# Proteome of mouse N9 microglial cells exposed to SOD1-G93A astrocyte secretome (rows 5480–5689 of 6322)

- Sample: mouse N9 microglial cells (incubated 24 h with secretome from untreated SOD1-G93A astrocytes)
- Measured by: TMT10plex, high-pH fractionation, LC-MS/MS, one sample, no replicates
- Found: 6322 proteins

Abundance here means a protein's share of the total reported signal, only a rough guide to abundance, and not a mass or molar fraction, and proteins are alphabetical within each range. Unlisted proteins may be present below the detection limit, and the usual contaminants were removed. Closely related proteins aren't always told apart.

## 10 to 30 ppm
gene_name	description
2410002F23RIK	Protein 2410002F23Rik
Aagab	Alpha- and gamma-adaptin-binding protein p34
Abhd1	Protein ABHD1
Actr3b	Actin-related protein 3B
Acy3	N-acyl-aromatic-L-amino acid amidohydrolase (carboxylate-forming)
Adcy6	Adenylate cyclase type 6
Adnp2	Activity-dependent neuroprotector homeobox protein 2
Afg1l	AFG1-like ATPase
AKAP8L	A kinase (PRKA) anchor protein 8-like
ALDH1A7	Aldehyde dehydrogenase family 1, subfamily A7
ALG14	UDP-N-acetylglucosamine transferase subunit ALG14 homolog
Alkbh8	tRNA (carboxymethyluridine(34)-5-O)-methyltransferase ALKBH8
AMN1	Protein Amn1
Amot	Angiomotin
AMZ2	Archaemetzincin-2
Ankrd27	Ankyrin repeat domain-containing protein 27
ANKZF1	Ankyrin repeat and zinc finger domain-containing protein 1
ANP32E	Acidic leucine-rich nuclear phosphoprotein 32 family member E
Ap4e1	AP-4 complex subunit epsilon-1
Armcx1	Armadillo repeat-containing X-linked protein 1
ATG4B	Cysteine protease ATG4B
Atxn7l3b	Ataxin-7-like protein 3B
BBS7	Bardet-Biedl syndrome 7 protein homolog
Bloc1s4	Biogenesis of lysosome-related organelles complex 1 subunit 4
Bltp1	Bridge-like lipid transfer protein family member 1
BNIP2	BCL2/adenovirus E1B 19 kDa protein-interacting protein 2
Brd3	Bromodomain-containing protein 3
Bub1b	Mitotic checkpoint serine/threonine-protein kinase BUB1 beta
CARHSP1	Calcium regulated heat stable protein 1
Cbr2	Carbonyl reductase [NADPH] 2
Ccdc124	Coiled-coil domain-containing protein 124
Cdc37l1	Hsp90 co-chaperone Cdc37-like 1
Cenpc	Centromere protein C
Clcn5	H(+)/Cl(-) exchange transporter 5
CLCN6	Chloride channel protein
Clvs1	Clavesin-1
Cmtr2	Cap-specific mRNA (nucleoside-2'-O-)-methyltransferase 2
Cthrc1	Collagen triple helix repeat-containing protein 1
Cyp1b1	Cytochrome P450 1B1
Dalrd3	DALR anticodon-binding domain-containing protein 3
Dapk3	Death-associated protein kinase 3
Dcaf10	DDB1- and CUL4-associated factor 10
DFNA5	Non-syndromic hearing impairment protein 5 homolog
Dmap1	DNA methyltransferase 1-associated protein 1
DNAJC19	Mitochondrial import inner membrane translocase subunit TIM14
DPF2	Zinc finger protein ubi-d4
DSCC1	Protein Dscc1
Dtnbp1	Dysbindin
Dynlt1	Dynein light chain Tctex-type 1
Ect2	Protein ECT2
Eepd1	Endonuclease/exonuclease/phosphatase family domain-containing protein 1
Efemp1	EGF-containing fibulin-like extracellular matrix protein 1
Ehd3	EH domain-containing protein 3
EI24	Etoposide induced 2.4 mRNA
Eif4ebp1	Eukaryotic translation initiation factor 4E-binding protein 1
ETNK1	Ethanolamine kinase 1
F13a1	Coagulation factor XIII A chain
FAM193A	Protein FAM193A
Farp2	FERM, ARHGEF and pleckstrin domain-containing protein 2
Fbh1	F-box DNA helicase 1
FBXL8	F-box and leucine-rich repeat protein 8, isoform CRA_b
FBXW9	Protein Fbxw9
Fhip2b	FHF complex subunit HOOK-interacting protein 2B
Fignl1	Fidgetin-like protein 1
Fmod	Fibromodulin
Fpgt	Fucose-1-phosphate guanylyltransferase
Ftsj1	tRNA (cytidine(32)/guanosine(34)-2'-O)-methyltransferase
Fyttd1	UAP56-interacting factor
Fzd2	Frizzled-2
Galnt17	Polypeptide N-acetylgalactosaminyltransferase 17
Galnt4	Polypeptide N-acetylgalactosaminyltransferase 4
Gamt	Guanidinoacetate N-methyltransferase
GDAP1L1	Ganglioside-induced differentiation-associated protein 1-like 1
Gde1	Glycerophosphodiester phosphodiesterase 1
Ggt7	Glutathione hydrolase 7
Gins1	DNA replication complex GINS protein PSF1
Gle1	mRNA export factor GLE1
GTPBP8	GTP-binding protein 8
Hddc3	Guanosine-3',5'-bis(diphosphate) 3'-pyrophosphohydrolase MESH1
Ift22	Intraflagellar transport protein 22 homolog
Il6st	Interleukin-6 receptor subunit beta
IQSEC2	ARF6 guanine nucleotide exchange factor IQArfGEF
Irf2bp1	Interferon regulatory factor 2-binding protein 1
Isoc2a	Isochorismatase domain-containing protein 2A
Kansl3	KAT8 regulatory NSL complex subunit 3
Kat6b	Histone acetyltransferase KAT6B
Kiaa0319l	Dyslexia-associated protein KIAA0319-like protein
Klhdc2	Kelch domain-containing protein 2
KLHL7	Kelch-like 7 (Drosophila), isoform CRA_c
Lacc1	Purine nucleoside phosphorylase LACC1
Lats1	Serine/threonine-protein kinase LATS1
Leprot	Leptin receptor gene-related protein
LIMK1	LIM domain kinase 1
LPIN2	Phosphatidate phosphatase LPIN2
Lrrc75a	Leucine-rich repeat-containing protein 75A
Map3k11	Mitogen-activated protein kinase kinase kinase 11
Map6	Microtubule-associated protein 6
Mark3	MAP/microtubule affinity-regulating kinase 3
Mcam	Cell surface glycoprotein MUC18
METTL3	N6-adenosine-methyltransferase subunit METTL3
Mfsd5	Molybdate-anion transporter
Mib2	E3 ubiquitin-protein ligase MIB2
Micall1	MICAL-like protein 1
MLLT1	Btk-PH-domain binding protein
Mnat1	CDK-activating kinase assembly factor MAT1
MPP3	MAGUK p55 subfamily member 3
MPV17	Protein Mpv17
Mrm1	rRNA methyltransferase 1, mitochondrial
Mrs2	Magnesium transporter MRS2 homolog, mitochondrial
Mtcl3	Microtubule cross-linking factor 3
Mul1	Mitochondrial ubiquitin ligase activator of NFKB 1
Myl6b	Myosin light chain 6B
Naprt	Nicotinate phosphoribosyltransferase
Ncoa7	Nuclear receptor coactivator 7
NEK1	Nek1 protein
Nf2	Merlin
Nfic	Nuclear factor 1 C-type
Ngrn	Neugrin
Nid2	Nidogen-2
Nprl3	GATOR1 complex protein NPRL3
Ogg1	N-glycosylase/DNA lyase
Otud7b	OTU domain-containing protein 7B
Pan2	PAN2-PAN3 deadenylation complex catalytic subunit Pan2
PARD3	Par-3 (Partitioning defective 3) homolog (C. elegans)
Parp10	Protein mono-ADP-ribosyltransferase PARP10
PCDH1	Protein Pcdh1
Pdzd11	PDZ domain-containing protein 11
Plekha8	Pleckstrin homology domain-containing family A member 8
Plxdc2	Plexin domain-containing protein 2
Pnpla2	Patatin-like phospholipase domain-containing protein 2
Ppp4r3b	Serine/threonine-protein phosphatase 4 regulatory subunit 3B
Prrc2a	Protein PRRC2A
PSD3	PH and SEC7 domain-containing protein 3
Q3TTL0	Uncharacterized protein C3orf38 homolog
Q922M7	Ashwin
RAB27A	RAB27A, member RAS oncogene family, isoform CRA_a
Rab28	Ras-related protein Rab-28
Rad54l	DNA repair and recombination protein RAD54-like
RAPGEF1	Protein Rapgef1
RAPGEF2	Rap guanine nucleotide exchange factor 2
RASGRF1	RAS protein-specific guanine nucleotide-releasing factor 1
Rassf5	Ras association domain-containing protein 5
Rbck1	RanBP-type and C3HC4-type zinc finger-containing protein 1
Rbfox2	RNA binding protein fox-1 homolog 2
Rbmx	RNA-binding motif protein, X chromosome
Rbmx2	RNA-binding motif protein, X-linked 2
RCOR3	REST corepressor 3
Reck	Reversion-inducing cysteine-rich protein with Kazal motifs
RGP1	RAB6A-GEF complex partner protein 2
RGS19	Regulator of G-protein-signaling 19
Ric8b	Chaperone Ric-8B
Riox1	Ribosomal oxygenase 1
Rlig1	RNA ligase 1
Rmnd1	Required for meiotic nuclear division protein 1 homolog
Rrn3	RNA polymerase I-specific transcription initiation factor RRN3
Scai	Protein SCAI
Scamp5	Secretory carrier-associated membrane protein 5
Scap	Sterol regulatory element-binding protein cleavage-activating protein
Scfd2	Sec1 family domain-containing protein 2
SGSH	Heparan N-sulfatase
SIRT3	NAD-dependent protein deacetylase sirtuin-3
Slc25a23	Mitochondrial adenyl nucleotide antiporter SLC25A23
Slc2a6	Solute carrier family 2, facilitated glucose transporter member 6
Slc30a5	Proton-coupled zinc antiporter SLC30A5
Smap2	Stromal membrane-associated protein 2
Smg6	Telomerase-binding protein EST1A
Smug1	Single-strand selective monofunctional uracil DNA glycosylase
Smyd3	Histone-lysine N-methyltransferase SMYD3
Snx33	Sorting nexin-33
SPSB2	SPRY domain-containing SOCS box protein 2
SSH2	Protein phosphatase Slingshot homolog 2
Stbd1	Starch-binding domain-containing protein 1
Stx17	Syntaxin-17
STXBP6	Syntaxin-binding protein 6
Synm	Synemin
Syp	Synaptophysin
Szt2	KICSTOR complex protein SZT2
TAF4	Protein Taf4
Tasor2	Protein TASOR 2
Tdrd1	Tudor domain-containing protein 1
Tep1	Telomerase protein component 1
Tgfbrap1	Transforming growth factor-beta receptor-associated protein 1
Them4	Acyl-coenzyme A thioesterase THEM4
Tm7sf2	Delta(14)-sterol reductase TM7SF2
TMCC1	Transmembrane and coiled-coil domains protein 1
Tmco6	Transmembrane and coiled-coil domain-containing protein 6
Tmem168	Transmembrane protein 168
Tmem59	Transmembrane protein 59
Tmod1	Tropomodulin-1
TMUB2	Transmembrane and ubiquitin-like domain-containing protein 2
Traf6	TNF receptor-associated factor 6
TRIM16	Tripartite motif-containing protein 16
Tyw5	tRNA wybutosine-synthesizing protein 5
Ube3b	Ubiquitin-protein ligase E3B
UCK2	Uridine kinase
Upp1	Uridine phosphorylase 1
Utp23	rRNA-processing protein UTP23 homolog
Vav3	Guanine nucleotide exchange factor VAV3
Vps37a	Vacuolar protein sorting-associated protein 37A
Vps54	Vacuolar protein sorting-associated protein 54
Wdr24	GATOR2 complex protein WDR24
Wdr54	WD repeat-containing protein 54
Yipf4	Protein YIPF4
Zbed6	Zinc finger BED domain-containing protein 6
ZFYVE9	Protein Zfyve9
Zhx1	Zinc fingers and homeoboxes protein 1
Zhx2	Zinc fingers and homeoboxes protein 2
Znf143	Zinc finger protein 143
Znf771	Zinc finger protein 771
ZNRF2	E3 ubiquitin-protein ligase ZNRF2